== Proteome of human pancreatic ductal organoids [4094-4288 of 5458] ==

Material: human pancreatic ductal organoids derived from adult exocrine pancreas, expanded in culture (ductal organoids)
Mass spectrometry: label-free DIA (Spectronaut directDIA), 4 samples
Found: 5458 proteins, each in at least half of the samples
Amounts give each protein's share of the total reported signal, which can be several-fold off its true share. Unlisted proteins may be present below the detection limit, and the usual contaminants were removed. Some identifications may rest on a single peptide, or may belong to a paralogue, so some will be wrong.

PPP4R3A (Serine/threonine-protein phosphatase 4 regulatory subunit 3A): 22 ppm; TRAPPC2L (Trafficking protein particle complex subunit 2-like protein): 22 ppm; PHACTR2 (Phosphatase and actin regulator 2): 22 ppm; TRIM21 (E3 ubiquitin-protein ligase TRIM21): 22 ppm; SLC37A4 (Glucose-6-phosphate exchanger SLC37A4): 22 ppm; POM121C (Nuclear envelope pore membrane protein POM 121C): 22 ppm; ELOVL5 (Very long chain fatty acid elongase 5): 22 ppm; POMGNT2 (Protein O-linked-mannose beta-1,4-N-acetylglucosaminyltransferase 2): 22 ppm; PLA2G15 (Lysosomal phospholipase A and acyltransferase): 22 ppm; GLS2 (Glutaminase liver isoform, mitochondrial): 22 ppm; TXLNA (Alpha-taxilin): 22 ppm; NEU1 (Sialidase-1): 22 ppm; KIF3A (Kinesin-like protein KIF3A): 22 ppm; RHBDD1 (Rhomboid-related protein 4): 22 ppm; USP34 (Ubiquitin carboxyl-terminal hydrolase 34): 22 ppm; DHFR (Dihydrofolate reductase): 22 ppm; PIP4K2B (Phosphatidylinositol 5-phosphate 4-kinase type-2 beta): 22 ppm; QTRT2 (Queuine tRNA-ribosyltransferase accessory subunit 2): 22 ppm; SQSTM1 (Sequestosome-1): 22 ppm; ATP9A (Probable phospholipid-transporting ATPase IIA): 22 ppm; CCDC51 (Mitochondrial potassium channel): 22 ppm; PIK3R4 (Phosphoinositide 3-kinase regulatory subunit 4): 22 ppm; VTI1A (Vesicle transport through interaction with t-SNAREs homolog 1A): 22 ppm; AFTPH (Aftiphilin): 22 ppm; UBL5 (Ubiquitin-like protein 5): 22 ppm; NUDT4 (Diphosphoinositol polyphosphate phosphohydrolase 2): 22 ppm; NUDT16 (U8 snoRNA-decapping enzyme): 22 ppm; ARIH2 (E3 ubiquitin-protein ligase ARIH2): 22 ppm.
SERPINA4 (Kallistatin): 22 ppm; CTR9 (RNA polymerase-associated protein CTR9 homolog): 22 ppm; KIF13B (Kinesin-like protein KIF13B): 22 ppm; ARHGDIB (Rho GDP-dissociation inhibitor 2): 22 ppm; TGFBR2 (TGF-beta receptor type-2): 22 ppm; NUFIP2 (FMR1-interacting protein NUFIP2): 22 ppm; ZMYND8 (MYND-type zinc finger-containing chromatin reader ZMYND8): 22 ppm; DPF2 (Zinc finger protein ubi-d4): 22 ppm; PARD6B (Partitioning defective 6 homolog beta): 22 ppm; TOLLIP (Toll-interacting protein): 22 ppm; ARG2 (Arginase-2, mitochondrial): 22 ppm; FMO5 (Flavin-containing monooxygenase 5): 22 ppm; SAP130 (Histone deacetylase complex subunit SAP130): 22 ppm; NAXD (ATP-dependent (S)-NAD(P)H-hydrate dehydratase): 22 ppm; COMMD5 (COMM domain-containing protein 5): 22 ppm; SMPD4 (Sphingomyelin phosphodiesterase 4): 22 ppm; HPCAL1 (Hippocalcin-like protein 1): 22 ppm; LANCL2 (LanC-like protein 2): 22 ppm; NOP14 (Nucleolar protein 14): 22 ppm; SLC44A2 (Choline transporter-like protein 2): 22 ppm; ALKBH5 (RNA demethylase ALKBH5): 22 ppm; YTHDC1 (YTH domain-containing protein 1): 22 ppm; AGO1 (Protein argonaute-1): 22 ppm; UMAD1 (UBAP1-MVB12-associated (UMA)-domain containing protein 1): 21 ppm; KDELR3 (ER lumen protein-retaining receptor 3): 21 ppm; MAPKAPK3 (MAP kinase-activated protein kinase 3): 21 ppm; HACD2 (Very-long-chain (3R)-3-hydroxyacyl-CoA dehydratase 2): 21 ppm; UGT2B15 (UDP-glucuronosyltransferase 2B15): 21 ppm.
CDC42BPG (Serine/threonine-protein kinase MRCK gamma): 21 ppm; AFG2B (ATPase family gene 2 protein homolog B): 21 ppm; MTIF2 (Translation initiation factor IF-2, mitochondrial): 21 ppm; FRK (Tyrosine-protein kinase FRK): 21 ppm; NDRG3 (Protein NDRG3): 21 ppm; KCMF1 (E3 ubiquitin-protein ligase KCMF1): 21 ppm; MOB3A (MOB kinase activator 3A): 21 ppm; BLOC1S4 (Biogenesis of lysosome-related organelles complex 1 subunit 4): 21 ppm; MGAT3 (Beta-1,4-mannosyl-glycoprotein 4-beta-N-acetylglucosaminyltransferase): 21 ppm; LRRC41 (Leucine-rich repeat-containing protein 41): 21 ppm; ASCC2 (Activating signal cointegrator 1 complex subunit 2): 21 ppm; BMS1 (Ribosome biogenesis protein BMS1 homolog): 21 ppm; MYEF2 (Myelin expression factor 2): 21 ppm; DNAJC17 (DnaJ homolog subfamily C member 17): 21 ppm; PLA2G2A (Phospholipase A2, membrane associated): 21 ppm; VPS53 (Vacuolar protein sorting-associated protein 53 homolog): 21 ppm; FUT1 (Galactoside alpha-(1,2)-fucosyltransferase 1): 21 ppm; C6orf132 (Uncharacterized protein C6orf132): 21 ppm; S100A9 (Protein S100-A9): 21 ppm; EEFSEC (Selenocysteine-specific elongation factor): 21 ppm; TPPP3 (Tubulin polymerization-promoting protein family member 3): 21 ppm; DBR1 (Lariat debranching enzyme): 21 ppm; FXR2 (RNA-binding protein FXR2): 21 ppm; TRAPPC12 (Trafficking protein particle complex subunit 12): 21 ppm; TERF2IP (Telomeric repeat-binding factor 2-interacting protein 1): 21 ppm; RBM6 (RNA-binding protein 6): 21 ppm; RHPN2 (Rhophilin-2): 21 ppm; REPS1 (RalBP1-associated Eps domain-containing protein 1): 21 ppm.
FLYWCH2 (FLYWCH family member 2): 21 ppm; BLOC1S1 (Biogenesis of lysosome-related organelles complex 1 subunit 1): 21 ppm; MAGED1 (Melanoma-associated antigen D1): 21 ppm; XYLT2 (Xylosyltransferase 2): 21 ppm; CGREF1 (Cell growth regulator with EF hand domain protein 1): 21 ppm; SWAP70 (Switch-associated protein 70): 21 ppm; C2CD5 (C2 domain-containing protein 5): 21 ppm; SIGIRR (Single Ig IL-1-related receptor): 21 ppm; KPNA2 (Importin subunit alpha-1): 21 ppm; YES1 (Tyrosine-protein kinase Yes): 21 ppm; MRPL57 (Large ribosomal subunit protein mL63): 21 ppm; VPS45 (Vacuolar protein sorting-associated protein 45): 21 ppm; TRMT11 (tRNA (guanine(10)-N(2))-methyltransferase TRMT11): 21 ppm; GPR180 (Integral membrane protein GPR180): 21 ppm; MET (Hepatocyte growth factor receptor): 21 ppm; HPS6 (BLOC-2 complex member HPS6): 21 ppm; CPSF2 (Cleavage and polyadenylation specificity factor subunit 2): 21 ppm; WDR26 (WD repeat-containing protein 26): 21 ppm; URM1 (Ubiquitin-related modifier 1): 21 ppm; MRPL44 (Large ribosomal subunit protein mL44): 21 ppm; SYVN1 (E3 ubiquitin-protein ligase synoviolin): 21 ppm; CLN5 (Bis(monoacylglycero)phosphate synthase CLN5): 21 ppm; COMMD6 (COMM domain-containing protein 6): 21 ppm; DGLUCY (D-glutamate cyclase, mitochondrial): 21 ppm; ITGB5 (Integrin beta-5): 21 ppm; EDC3 (Enhancer of mRNA-decapping protein 3): 21 ppm; B4GALT7 (Beta-1,4-galactosyltransferase 7): 21 ppm; FRG1 (Protein FRG1): 21 ppm.
RIPK3 (Receptor-interacting serine/threonine-protein kinase 3): 21 ppm; ITPKA (Inositol-trisphosphate 3-kinase A): 21 ppm; MTM1 (Myotubularin): 21 ppm; MARK3 (MAP/microtubule affinity-regulating kinase 3): 21 ppm; TJAP1 (Tight junction-associated protein 1): 21 ppm; ABLIM1 (Actin-binding LIM protein 1): 21 ppm; EPHB4 (Ephrin type-B receptor 4): 21 ppm; EARS2 (Nondiscriminating glutamyl-tRNA synthetase EARS2, mitochondrial): 21 ppm; TOR2A (Torsin-2A): 21 ppm; SMC4 (Structural maintenance of chromosomes protein 4): 21 ppm; DEGS2 (Sphingolipid delta(4)-desaturase/C4-monooxygenase DES2): 21 ppm; CDC16 (Cell division cycle protein 16 homolog): 20 ppm; ATP1B3 (Sodium/potassium-transporting ATPase subunit beta-3): 20 ppm; ISCA1 (Iron-sulfur cluster assembly 1 homolog, mitochondrial): 20 ppm; ANAPC1 (Anaphase-promoting complex subunit 1): 20 ppm; PPIL4 (Peptidyl-prolyl cis-trans isomerase-like 4): 20 ppm; BAG3 (BAG family molecular chaperone regulator 3): 20 ppm; PITPNM1 (Membrane-associated phosphatidylinositol transfer protein 1): 20 ppm; PTP4A1 (Protein tyrosine phosphatase type IVA 1): 20 ppm; HERPUD1 (Homocysteine-responsive endoplasmic reticulum-resident ubiquitin-like domain member 1 protein): 20 ppm; GOLGA7 (Golgin subfamily A member 7): 20 ppm; PI4K2A (Phosphatidylinositol 4-kinase type 2-alpha): 20 ppm; CHD1 (Chromodomain-helicase-DNA-binding protein 1): 20 ppm; ARMH3 (Armadillo-like helical domain-containing protein 3): 20 ppm; MT-CO3 (Cytochrome c oxidase subunit 3): 20 ppm; UXT (Protein UXT): 20 ppm; B4GALT4 (Beta-1,4-galactosyltransferase 4): 20 ppm; MAPK9 (Mitogen-activated protein kinase 9): 20 ppm.
ADAM15 (Disintegrin and metalloproteinase domain-containing protein 15): 20 ppm; RNF123 (E3 ubiquitin-protein ligase RNF123): 20 ppm; VPS50 (Syndetin): 20 ppm; CRACR2B (EF-hand calcium-binding domain-containing protein 4A): 20 ppm; ASCC1 (Activating signal cointegrator 1 complex subunit 1): 20 ppm; TMEM41B (Transmembrane protein 41B): 20 ppm; LRRC20 (Leucine-rich repeat-containing protein 20): 20 ppm; SLC27A3 (Long-chain fatty acid transport protein 3): 20 ppm; POGZ (Pogo transposable element with ZNF domain): 20 ppm; ROCK1 (Rho-associated protein kinase 1): 20 ppm; GGPS1 (Geranylgeranyl pyrophosphate synthase): 20 ppm; SIDT2 (SID1 transmembrane family member 2): 20 ppm; MICOS10 (MICOS complex subunit MIC10): 20 ppm; EGLN1 (Egl nine homolog 1): 20 ppm; ODR4 (Protein odr-4 homolog): 20 ppm; ZCCHC8 (Zinc finger CCHC domain-containing protein 8): 20 ppm; TAB1 (TGF-beta-activated kinase 1 and MAP3K7-binding protein 1): 20 ppm; TBL3 (Transducin beta-like protein 3): 20 ppm; PRPF38B (Pre-mRNA-splicing factor 38B): 20 ppm; OPTN (Optineurin): 20 ppm; STOM (Stomatin): 20 ppm; NAA30 (N-alpha-acetyltransferase 30): 20 ppm; FASTKD5 (FAST kinase domain-containing protein 5, mitochondrial): 20 ppm; CORO2A (Coronin-2A): 20 ppm; NCK2 (Cytoplasmic protein NCK2): 20 ppm; MMGT1 (ER membrane protein complex subunit 5): 20 ppm; LMF1 (Lipase maturation factor 1): 20 ppm; ZFPL1 (Zinc finger protein-like 1): 20 ppm.
SLC18B1 (MFS-type transporter SLC18B1): 20 ppm; SH3PXD2B (SH3 and PX domain-containing protein 2B): 20 ppm; CSNK1D (Casein kinase I isoform delta): 20 ppm; KYAT1 (Kynurenine--oxoglutarate transaminase 1): 20 ppm; LUZP1 (Leucine zipper protein 1): 20 ppm; ACAD11 (Acyl-CoA dehydrogenase family member 11): 20 ppm; USP3 (Ubiquitin carboxyl-terminal hydrolase 3): 20 ppm; MXRA7 (Matrix-remodeling-associated protein 7): 20 ppm; TPBG (Trophoblast glycoprotein): 20 ppm; RBCK1 (RanBP-type and C3HC4-type zinc finger-containing protein 1): 20 ppm; RAB22A (Ras-related protein Rab-22A): 20 ppm; ZC3H4 (Zinc finger CCCH domain-containing protein 4): 20 ppm; SP1 (Transcription factor Sp1): 20 ppm; RTN1 (Reticulon-1): 20 ppm; POLR1E (DNA-directed RNA polymerase I subunit RPA49): 20 ppm; AAAS (Aladin): 20 ppm; DTX3L (E3 ubiquitin-protein ligase DTX3L): 20 ppm; BABAM1 (BRISC and BRCA1-A complex member 1): 20 ppm; SVIL (Supervillin): 20 ppm; ZMAT2 (Zinc finger matrin-type protein 2): 20 ppm; SRPK2 (SRSF protein kinase 2): 20 ppm; PPP1R2 (Protein phosphatase inhibitor 2): 20 ppm; LPGAT1 (Acyl-CoA:lysophosphatidylglycerol acyltransferase 1): 19 ppm; NIPA1 (Magnesium transporter NIPA1): 19 ppm; GTF2F1 (General transcription factor IIF subunit 1): 19 ppm; ACAD8 (Isobutyryl-CoA dehydrogenase, mitochondrial): 19 ppm; TK2 (Thymidine kinase 2, mitochondrial): 19 ppm.